## At4g38930, Ubiquitin fusion degradation UFD1 family protein, Arabidopsis thaliana

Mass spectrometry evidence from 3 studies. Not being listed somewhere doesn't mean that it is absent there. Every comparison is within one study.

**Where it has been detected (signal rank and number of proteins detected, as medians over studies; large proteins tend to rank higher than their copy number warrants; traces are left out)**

whole plant | rank 4700 of 8500 (2 studies, 4100 to 5300)

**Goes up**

Arabidopsis thaliana plants; carbon starvation vs control with carbon, in atg5 knockout: 2.1x (n=4)
Arabidopsis thaliana plants; nitrogen starvation vs control with nitrogen, in atg5 knockout: 1.6x (n=4)
Arabidopsis thaliana plants; carbon starvation vs control with carbon, in atg7 knockout: 2.6x (n=4)
Arabidopsis thaliana plants; nitrogen starvation vs control with nitrogen, in atg7 knockout: 1.7x (n=4)
Arabidopsis thaliana plants; carbon starvation vs control with carbon, in atg8 nine-gene mutant: 2.6x (n=4)

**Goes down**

whole seedlings of Arabidopsis thaliana Col-0 grown 3 days in the dark; 72 h white light vs 0 h (etiolated): 6.6x (n=3)
whole seedlings of Arabidopsis thaliana Col-0 grown 3 days in the dark; 96 h white light vs 0 h (etiolated): 7.8x (n=3)